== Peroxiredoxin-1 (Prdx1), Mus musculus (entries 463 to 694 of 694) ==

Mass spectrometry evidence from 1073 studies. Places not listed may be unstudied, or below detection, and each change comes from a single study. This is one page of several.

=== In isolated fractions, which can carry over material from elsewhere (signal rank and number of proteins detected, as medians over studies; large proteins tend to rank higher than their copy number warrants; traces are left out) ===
fibroblasts, culture medium [rank 92 of 1900 (2 studies, 25 to 160)]
cortical neuron neurites, neurites [rank 140 of 4500 (1 study)]
pancreatic stellate cells, culture medium [rank 34 of 260 (1 study)]
bronchoalveolar lavage fluid, extracellular vesicles [rank 32 of 220 (1 study)]
Renca cells, extracellular vesicles [rank 62 of 840 (1 study)]
retina outer nuclear layer, outer nuclear layer [rank 120 of 3200 (1 study)]
embryonic fibroblasts, membranes [rank 130 of 3700 (1 study)]
lung, insoluble fraction [rank 99 of 2000 (1 study)]
brain, myelin [rank 57 of 640 (5 studies, 36 to 140)]
bone marrow, membranes [rank 210 of 8500 (1 study)]
brain and spinal cord, myelin [rank 150 of 4400 (1 study)]
liver, decellularized extracellular matrix [rank 23 of 87 (1 study)]
bone marrow neutrophils, neutrophil extracellular traps [rank 170 of 4600 (1 study)]
B16-F10 cells, extracellular vesicles [rank 96 of 1400 (2 studies, 65 to 130)]
brain, synaptoneurosomes [rank 170 of 4300 (1 study)]
Engelbreth-Holm-Swarm sarcoma, extracellular matrix [rank 100 of 1600 (1 study)]
T-cell blasts, T-cell immunological synaptosomes [rank 150 of 3300 (1 study)]
testis, 80S ribosomes [rank 99 of 1400 (1 study)]
embryonic stem cells, chromatin [rank 160 of 3500 (5 studies, 110 to 800)]
C2C12 myotubes, culture medium [rank 93 of 1200 (1 study)]
iKras PDAC cells, RNA-bound proteins (OOPS interface) [rank 130 of 2200 (1 study)]
prostate dorsolateral lobe, extracellular matrix [rank 94 of 1200 (1 study)]
4T1 cells, small extracellular vesicles [rank 160 of 3300 (2 studies, 140 to 180)]
3T3-J2 fibroblasts, culture medium [rank 91 of 1100 (1 study)]
T cells, extracellular vesicles [rank 70 of 620 (1 study)]
skeletal muscle, cytosol [rank 110 of 1500 (1 study)]
dental epithelium, cytoplasm [rank 82 of 790 (1 study)]
heart, decellularized extracellular matrix [rank 150 of 2600 (1 study)]
liver, extracellular vesicles [rank 120 of 1400 (1 study)]
retina photoreceptor segments, photoreceptor segments [rank 180 of 3000 (1 study)]
small intestine, extracellular vesicles [rank 97 of 900 (1 study)]
hippocampus, P2 membrane fraction [rank 180 of 2900 (1 study)]
striatum synaptosomes, synaptosomes [rank 170 of 2500 (1 study)]
cortical neuron soma, soma [rank 260 of 5800 (1 study)]
embryonic stem cells, acid-extracted histones [rank 120 of 1200 (1 study)]
striatum, extracellular vesicles [rank 100 of 790 (1 study)]
embryonic stem cells, nucleus [rank 230 of 4200 (3 studies, 120 to 460)]
lung, extracellular vesicles [rank 180 of 2600 (1 study)]
mast cell intracellular traps, secretome [rank 76 of 440 (1 study)]
B16-F1 cells, extracellular vesicles [rank 140 of 1500 (1 study)]
hippocampus, synaptosomes [rank 250 of 4800 (5 studies, 150 to 380)]
brain, synaptic vesicles [rank 210 of 3100 (1 study)]
cultured cancer cell lines, extracellular vesicles [rank 140 of 1400 (1 study)]
sciatic nerve, myelin [rank 120 of 1000 (1 study)]
RAW264.7 cells, extracellular vesicles [rank 120 of 930 (1 study)]
cerebral cortex, synaptosomes [rank 320 of 6400 (2 studies, 260 to 380)]
brown adipocytes, mitochondria [rank 230 of 3200 (1 study)]
tail tendon, soluble fraction [rank 210 of 2600 (1 study)]
heart left ventricle, soluble fraction [rank 310 of 5500 (1 study)]
kidney, ribosomes [rank 74 of 310 (1 study)]
embryonic stem cells, cell surface [rank 130 of 1000 (1 study)]
dermal microvascular endothelial cells, extracellular vesicles [rank 250 of 3300 (1 study)]
cortical neurons, membranes [rank 200 of 1900 (1 study)]
primary hepatocytes, insoluble fraction [rank 210 of 2200 (1 study)]
bone marrow c-Kit+ cells, culture medium [rank 150 of 1000 (1 study)]
Matrigel, extracellular matrix [rank 100 of 460 (1 study)]
liver, ribosomes [rank 78 of 280 (1 study)]
4T1 cells, big extracellular vesicles [rank 120 of 620 (1 study)]
brain, extracellular vesicles [rank 200 of 1700 (4 studies, 140 to 410)]
kidney, extracted fraction [rank 230 of 2300 (1 study)]
synaptosomes [rank 230 of 2300 (2 studies, 220 to 240)]
RAW264.7 cells, exosomes [rank 140 of 790 (1 study)]
B16-F1R2 cells, extracellular vesicles [rank 190 of 1500 (1 study)]
heart, amyloid fibrils [rank 87 of 310 (1 study)]
cerebral cortex, synaptoneurosomes [rank 370 of 5500 (2 studies, 230 to 510)]
liver, nucleus [rank 260 of 2800 (1 study)]
M1 myeloid leukemia cells, cell surface [rank 140 of 800 (1 study)]
cortical neurons, axons [rank 180 of 1100 (1 study)]
T-cell blasts, exosomes [rank 300 of 3100 (1 study)]
4T1 cells, microvesicles [rank 120 of 460 (1 study)]
cytotoxic T cells, extracellular vesicles [rank 180 of 1100 (2 studies, 87 to 280)]
spinal cord, insoluble fraction [rank 340 of 3800 (1 study)]
primary neurons, culture medium [rank 120 of 470 (1 study)]
pancreas, soluble fraction [rank 360 of 4000 (1 study)]
RAW264.7 cells, phagosomes [rank 300 of 2800 (1 study)]
retina, membranes [rank 370 of 4200 (1 study)]
skeletal muscle, myofibrillar fraction [rank 200 of 1100 (1 study)]
lung, integral membranes [rank 280 of 2200 (1 study)]
Melan-A cells, extracellular vesicles [rank 180 of 830 (1 study)]
HCA1 hepatocellular carcinoma cells, extracellular vesicles [rank 160 of 560 (1 study)]
cerebral cortex, synaptic fraction [rank 270 of 1700 (1 study)]
tail tendon, high salt/SDS extract [rank 220 of 1100 (1 study)]
brain, mitochondria [rank 350 of 2700 (2 studies, 330 to 360)]
liver, mitochondria [rank 290 of 1800 (8 studies, middle half 170 to 310)]
embryonic stem cells, nuclear extract [rank 390 of 3200 (2 studies, 150 to 630)]
wastewater, soluble fraction (Homo sapiens with Sus scrofa with Gallus gallus with Bos taurus with Rattus norvegicus with Mus musculus) [rank 170 of 620 (1 study)]
kidney, integral membranes [rank 290 of 1700 (1 study)]
blood plasma, extracellular vesicles [rank 280 of 1700 (2 studies, 140 to 420)]
heart, membranes [rank 430 of 3800 (2 studies, 330 to 530)]
blood serum, HDL [rank 180 of 610 (1 study)]
striatum, synaptic membranes [rank 370 of 2700 (2 studies, 200 to 540)]
MC3T3-E1 osteoblasts, extracellular vesicles [rank 180 of 650 (1 study)]
spleen, integral membranes [rank 340 of 2200 (1 study)]
K7M2 cells, extracellular vesicles [rank 190 of 700 (1 study)]
heart, mitochondria [rank 290 of 1500 (6 studies, 190 to 690)]
MIN6 cells, extracellular vesicles [rank 240 of 1100 (1 study)]
intestine, integral membranes [rank 330 of 1900 (1 study)]
brain, membranes [rank 460 of 3700 (4 studies, 76 to 710)]
C2C12 cells, nucleus [rank 590 of 5800 (1 study)]
skeletal muscle, insoluble fraction [rank 340 of 1800 (1 study)]
J774 macrophages, light membranes [rank 450 of 3100 (1 study)]
cerebellar neurons, axons [rank 280 of 1100 (1 study)]
urinary bladder, integral membranes [rank 360 of 1800 (1 study)]
TKE2 cells, extracellular vesicles [rank 290 of 1200 (1 study)]
cerebral cortex, synaptic membranes [rank 300 of 1100 (1 study)]
cerebellum, synaptic membranes [rank 500 of 3000 (1 study)]
brown adipose tissue, mitochondria [rank 310 of 1100 (3 studies, 300 to 340)]
adipocytes, extracellular vesicles [rank 400 of 1800 (1 study)]
pachytene/diplotene/diakinesis spermatocytes, chromatin [rank 450 of 2000 (1 study)]
embryonic stem cells, mitotic chromosomes [rank 560 of 3100 (1 study)]
brain, synaptosomes [rank 420 of 1800 (1 study)]
leptotene/zygotene spermatocytes, chromatin [rank 430 of 1700 (1 study)]
SCLC cells, extracellular vesicles [rank 530 of 2300 (1 study)]
neocortex, 80S ribosomes [rank 530 of 2200 (1 study)]
embryonic fibroblasts, chromatin gradient fraction 4 [rank 500 of 1900 (1 study)]
kidney, mitochondria [rank 470 of 1600 (1 study)]
forebrain, integral membranes [rank 570 of 1900 (1 study)]
pluripotent stem cells, chromatin [rank 1200 of 5600 (1 study)]
brain, nucleus [rank 900 of 3100 (1 study)]

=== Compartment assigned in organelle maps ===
cytosol [RAW264.7 cells]
cytoplasm [liver]

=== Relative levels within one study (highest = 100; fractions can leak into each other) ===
1-cell embryo 100, 4-cell embryo 91, 8-cell embryo 90, germinal vesicle oocytes 88, down to blastocyst 24
liver 100, kidney 78, skeletal muscle 65, spleen 52, down to telencephalon 36
liver 100, kidney 70, brain 34
thymus 100, spleen 76, lung 76, kidney 48
4-cell embryo 100, morula 87, late 2-cell embryo 84, 8-cell embryo 79, down to blastocyst 24
cultured microglia 100, BV-2 cells 26, microglia 14
liver 100, kidney 66, brain 22
liver 100, kidney 75, gonadal adipose tissue 74, skeletal muscle 67, down to small intestine 4
paw skin 100, sciatic nerve 97, dorsal spinal cord 74, dorsal root ganglion 49
fractions of neural stem cells: cytosol 100, whole 50, nucleus 7
fractions of 4T1 cells: large extracellular vesicles 100, 2800 g pellet 77, blebbisomes 53, motile vesicles 40, down to small extracellular vesicles 35

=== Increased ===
conditioned medium of lethally irradiated mouse 3T3-J2 fibroblast feeder cells; low-quality vs standard-quality feeder layer, medium at 6 h: 1.7x (n=3)
secreted proteins in concentrated culture supernatant of mouse 9091 pancreatic cancer cells; trametinib plus nintedanib (3 days) vs untreated: 1.6x (n=3)
amniotic fluid of mouse fetuses; day 17 vs day 15: 5.1x (n=3)
B cells purified from lymph nodes of adult C57BL/6 mice; anti-IgM (40 h) vs naive: 1.6x (n=3)
blood plasma of C57BL/6J wild-type mice; Candida albicans infection vs naive, in wild-type mice: 3.9x (n=6)
blood plasma of 8-week-old C57BL/6J wild-type mice; yeast infection (72 h) vs naive, in wild-type mice: 4x (n=6)
blood plasma of haptoglobin-knockout mice; 5 days after Trypanosoma brucei brucei infection vs before infection, in haptoglobin-knockout mice: 1.9x (n=4)
cytoplasmic fraction of bone marrow cells from INR leukemic mice co-cultured with bone marrow endothelial cells; Compound 27 Elovl1 inhibitor (5 days) vs vehicle: 1.8x (n=3)
membrane fraction of bone marrow cells from INR leukemic mice co-cultured with bone marrow endothelial cells; Compound 27 Elovl1 inhibitor (7 days) vs vehicle: 1.7x (n=3)
bone marrow-derived macrophages from mice; LPS (24 h) vs untreated, wild type: 1.5x (n=3)
bone marrow-derived macrophages from mice; LPS (48 h) vs untreated, wild type: 1.8x (n=3)
carotid artery and aortic vessel segments of ApoE-/- C57BL/6J mice on a high-fat diet after tandem stenosis surgery; unstable plaque vs healthy plaque-free artery: 1.5x (n=8)
mouse embryonic fibroblasts and early iPSC colonies during reprogramming with Yamanaka factors; day 3 vs day 0 of reprogramming, wild-type: 2.1x (n=3)
epididymal visceral white adipose tissue of mice; 8 weeks high-fat diet vs 8 weeks regular chow: 2.2x (n=5)
epididymal visceral white adipose tissue of mice; 4 weeks high-fat diet then 4 weeks chow vs 8 weeks regular chow: 5.8x (n=5)
medium conditioned for 24 h by gonadal white adipose tissue adipocytes from high-fat-diet-fed mice; medium from Atg7 knockout adipocytes vs medium from wild type adipocytes, both on high-fat diet: 3.5x (n=4)
heart tissue of mice; heterozygous Chchd10 mutant knock-in vs wild type: 1.9x (n=4)
immortalized bone-marrow-derived macrophages from mice; Pam3CSK4 (100 ng/mL, 6 h) vs untreated: 1.7x (n=3)
immortalized bone-marrow-derived macrophages from mice; extracellular Kdo2-lipid A (1 ng/mL, 24 h) vs untreated: 1.6x (n=3)
immortalized bone-marrow-derived macrophages from mice; transfected Kdo2-lipid A (1 ng/mL, 24 h) vs untreated: 1.6x (n=3)
immortalized bone-marrow-derived macrophages from mice; Pam3CSK4 priming then transfected Kdo2-lipid A vs untreated: 2.5x (n=3)
immortalized bone-marrow-derived macrophages from mice; Pam3CSK4 priming then transfected lipid IVa vs untreated: 1.6x (n=3)
kidney of C57BL/6J mice; 4 weeks vs 1 week of age: 1.5x (n=10)
leukemia stem cell-enriched GFP+Kit+ bone marrow cells from mice transplanted with LSK cells transduced with an oncogene; AML1-ETO-driven vs MLL-AF9-driven leukemia: 6.6x (n=4)
cytoplasmic fraction of livers from 3-month-old C57BL/6 mice; hepatocyte-specific Atg7 knockout vs control: 1.6x
mouse macrophages in culture; Neisseria OMVs (50 µg/mL, 24 h) vs PBS: 1.6x (n=3)
cultured primary mouse mast cells; IgE, IL-4 and IL-33 vs untreated: 1.5x (n=4)
mouse NIH-3T3 fibroblasts; valinomycin vs vehicle: 1.9x (n=3)
oocytes isolated from mouse ovaries; postnatal day 5 vs day 2: 2.6x (n=6)
oocytes isolated from mouse ovaries; postnatal day 10 vs day 5: 1.6x (n=6)
oocytes isolated from mouse ovaries; postnatal day 15 vs day 10: 1.6x (n=6)
pancreatic islets of female mice; beta-cell Vps41 knockout vs floxed control: 1.6x (n=3)
cultured NG2-positive pericytes from mouse skin; siRNA knockdown vs negative control siRNA: 1.5x (n=3)
phagosomes isolated from RAW264.7 mouse macrophages; IFN-γ activation vs resting: 6.2x (n=3)
superior mesenteric artery of 14-week-old mice; smooth muscle-specific LRP1 knockout vs wild type: 1.5x (n=4)
testis of 11-month-old male mice; human aromatase overexpression (AROM+) vs wild type: 1.7x (n=3)

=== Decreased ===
blastocysts from C57BL/6J female x PWK/PhJ male mice, cultured in vitro from 8-cell embryos vs full-grown oocytes of C57BL/6J female mice; blastocyst vs full-grown oocyte: 5.8x (n=2)
single pre-implantation mouse embryos; mTOR inhibitor (5 days) vs normal E4.5: 1.6x (n=4)
blood serum of adult male C57BL/6JCrl mice; adenine-induced chronic kidney disease vs control diet, both vehicle-treated: 1.6x (n=5)
bronchoalveolar lavage fluid of mice; LPS (48 h) vs unchallenged, wild type mice: 4.4x
bronchoalveolar lavage fluid of mice; LPS (48 h) vs unchallenged, mannose receptor knockout mice: 3.4x
primary CD4+ T cells from mice transduced with an empty vector; CD3/CD28 activation for 48 h vs non-stimulated, empty vector: 1.6x (n=4)
EpCAM+ colonic epithelial cells sorted from distal colon of C57BL/6 mice; wild-type C. rodentium-attached cells (6 dpi) vs uninfected: 1.7x (n=3)
EpCAM+ colonic epithelial cells sorted from distal colon of C57BL/6 mice; CRM12 C. rodentium-attached cells (6 dpi) vs uninfected: 1.7x (n=3)
EpCAM+ colonic epithelial cells sorted from distal colon of C57BL/6 mice; C. rodentium-attached vs non-attached cells, CRM12 infection at 6 dpi: 1.3x (n=3)
cultured dorsal root ganglion explants of adult wild-type mice; oxaliplatin (50 uM, 48 h) vs vehicle: 1.6x (n=4)
cultured dorsal root ganglion explants of adult wild-type mice; oxaliplatin (25 uM, 48 h) vs vehicle: 1.5x (n=4)
mouse embryonic fibroblasts and early iPSC colonies during reprogramming with Yamanaka factors; CYLD-deficient vs wild-type, day 3 of reprogramming: 2.6x (n=3)
mouse embryonic fibroblasts and early iPSC colonies during reprogramming with Yamanaka factors; CYLD-deficient vs wild-type, day 4 of reprogramming: 2.4x (n=3)
ribosome-associated proteins enriched by RAPIDASH from mouse E14 embryonic stem cells vs ribosome-containing sucrose cushion pellet from mouse E14 embryonic stem cells; RAPIDASH eluate vs sucrose cushion pellet: 2.2x (n=3)
gastrocnemius muscle of adult male mice; COX10 knockout vs wild type: 1.8x (n=3)
ultrapure mitochondria isolated from hearts of 17-week-old mice; Ssbp1 knockout vs control: 2x (n=5)
RNA-crosslinked protein interface fraction (OOPS) of mouse iKras pancreatic ductal adenocarcinoma cells; Kras G12D induction (doxycycline 24 h) vs uninduced: 1.5x (n=6)
immortalized bone-marrow-derived macrophages from mice; extracellular lipid IVa vs extracellular Kdo2-lipid A (1 ng/mL, 24 h): 1.6x (n=3)
kidney of adult mice; unilateral ureteral obstruction vs sham operation: 1.7x (n=5)
mitochondria isolated from liver of adult C3H/HeJ mice; DEN-induced tumor vs saline-treated liver: 2.1x (n=8)
mitochondria isolated from liver of adult C3H/HeJ mice; DEN-induced tumor vs nontumor tissue of DEN-treated mice: 1.9x (n=9)
peptidisc membrane protein library from liver of mice; high-fat diet with ethanol in drinking water vs untreated: 2x (n=3)
cytoplasmic fraction of livers from 3-month-old C57BL/6 mice; p62 T352A knock-in vs p62 wild type, both with hepatocyte Atg7 knockout: 1.7x
extracellular vesicles from mouse macrophage cultures; Ba-EVs (periodontitis model) vs control EVs: 1.3x (n=3)
oocyte-like cells (mini-oocytes) induced in culture from mouse embryonic stem cells vs fully grown oocytes collected from ovaries of mice; 4F mini-oocytes (day 21) vs in vivo fully grown oocytes: 2.1x (n=3)
oocyte-like cells (mini-oocytes) induced in culture from mouse embryonic stem cells vs fully grown oocytes collected from ovaries of mice; 8F mini-oocytes (day 21) vs in vivo fully grown oocytes: 1.9x (n=3)
purified monocytic myeloid-derived suppressor cells differentiated ex vivo from bone marrow of C57BL/6 mice vs ex vivo differentiated bone marrow-derived myeloid cells of C57BL/6 mice cultured in B16F0-MCSF conditioned medium; monocytic MDSC vs TAM: 5.2x (n=3)

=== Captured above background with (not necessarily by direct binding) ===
pull-downs with anti-gephyrin or control binders from cortex and hippocampus lysates of adult C57BL/6J mice vs pull-downs with control IgG from cortex and hippocampus lysates of adult C57BL/6J mice; anti-gephyrin antibody 3B11 pull-down vs control IgG pull-down: quantified only in 3B11 antibody (n=3, technical repeats)
affinity pull-downs from cultured mouse cells; TUBA4A pull-down vs GFP alone: 6.8x (n=8)
co-immunoprecipitates from cultured mouse hippocampal neurons (DIV 20); alpha-adducin pull-down vs control IgG: quantified only in adducin bait (n=2)
immunoprecipitates from lysed sciatic dorsal root ganglia of adult mice; AMPK-alpha pull-down vs normal IgG pull-down, after sham injury: 2.7x (n=2)
streptavidin pull-downs of BirA*-fusion proximity labeling in mouse embryonic fibroblasts (MEFs); BirA*-Roquin-1 pull-down vs BirA* alone: 3.3x (n=4)
anti-HDAC6 pull-downs from mouse fibroblast cells; HDAC6 pull-down in wild-type vs HDAC6 knockout cells, both treated with cytochalasin D: 3.8x (n=3)
streptavidin pull-downs of biotinylated proteins from mouse im-PSC-C2 pancreatic fibroblasts; BirA*-PDLIM5 proximity labelling vs BirA* control: 2.3x (n=3)
streptavidin pull-downs of biotinylated proteins from mouse im-PSC-C2 pancreatic fibroblasts; BirA*-PINCH proximity labelling vs BirA* control: 2.7x (n=3)
pull-downs with avidin beads from mouse liver lysate; RACK2 pull-down vs beads without RACK2: 7x (n=2)
streptavidin pull-downs from mouse P19 cells expressing gamma1-COP-ultraID vs streptavidin pull-downs from mouse P19 cells expressing ultraID-Ago2; gamma1-COP-ultraID pull-down vs Ago2-ultraID pull-down, mock-treated: 7.2x (n=3)
streptavidin pull-downs from mouse P19 cells expressing gamma2-COP-ultraID vs streptavidin pull-downs from mouse P19 cells expressing ultraID-Ago2; gamma2-COP-ultraID pull-down vs Ago2-ultraID pull-down, mock-treated: 3.3x (n=3)

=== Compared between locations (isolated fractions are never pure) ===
extracellular vesicles from mouse 4T1 breast cancer cells; MoVes vs large EVs: 2.8x lower (n=3)
Mus musculus; brain capillary fraction vs whole brain lysate: 1.8x lower (n=4)
Mus musculus synaptic membranes; cerebellum vs hippocampus, males: 2.6x higher (n=4)
Mus musculus; dentate gyrus granule cells vs CA pyramidal cells: 1.8x higher (n=2)
Mus musculus; dorsal spinal cord vs dorsal root ganglia: 1.5x higher (n=6)
Mus musculus; heart vs skeletal muscle: 1.4x lower (n=4)
Mus musculus; kidney vs brain: 2.1x higher (n=2)
Mus musculus; kidney vs brain: 3x higher (n=2)
Mus musculus nuclear extract; kidney vs liver, ZT4: 1.6x lower (n=3)
Mus musculus nuclear extract; kidney vs liver, ZT10: 3.4x lower (n=3)
Mus musculus; liver vs brain: 3x higher (n=2)
Mus musculus liver; pericentric heterochromatin vs whole nuclei, liver: 15x lower (n=3)
Mus musculus; liver vs brain: 4.5x higher (n=2)
Mus musculus membranes; lung vs liver: 5.4x lower (n=3)
Mus musculus nuclear extract; lung vs liver, ZT7: 2x lower (n=3)
Mus musculus nuclear extract; lung vs liver, ZT10: 6.9x lower (n=3)
mouse neural stem cells; nucleus vs whole cell input: 7.1x lower (n=4)
mouse neural stem cells; nucleus vs cytosol: 14x lower (n=4)
Mus musculus T-cell blasts; exosomes vs parental cell lysate: 1.5x lower (n=3)

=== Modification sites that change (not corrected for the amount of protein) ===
S181 phosphorylation (P35700): liver of mice; long-acting glucagon analogue vs vehicle, chow diet: 1.9x higher (n=4)
S30 phosphorylation (P35700): mouse 3T3-L1 adipocytes differentiated in culture; insulin (100 nM, 10 min) vs no insulin, in antimycin A-treated cells: 3x higher (n=4)
Y10 phosphorylation (P35700): short-term expanded primary CD4+ T cells from mouse lymph nodes and spleen; TCR stimulation (120 s) vs unstimulated: 2x lower (n=3)
Y10 phosphorylation (P35700): mouse NMuMG mammary epithelial cells stably expressing the indicated construct; full-length Fgfr2 overexpression vs GFP: quantified only in Fgfr2-FL (n=4)
Y10 phosphorylation (P35700): mouse NMuMG mammary epithelial cells stably expressing the indicated construct; Fgfr2 lacking exon 18 overexpression vs GFP: quantified only in Fgfr2-dE18 (n=4)
Y10 phosphorylation (P35700): mouse NMuMG mammary epithelial cells stably expressing the indicated construct; Fgfr2 lacking exon 18 fused to Bicc1 vs full-length Fgfr2 fused to Bicc1: 4.1x higher (n=3)
Y194 phosphotyrosine (P35700): mouse NMuMG mammary epithelial cells stably expressing the indicated construct; Fgfr2 lacking exon 18 vs full-length Fgfr2: 2.4x higher (n=3)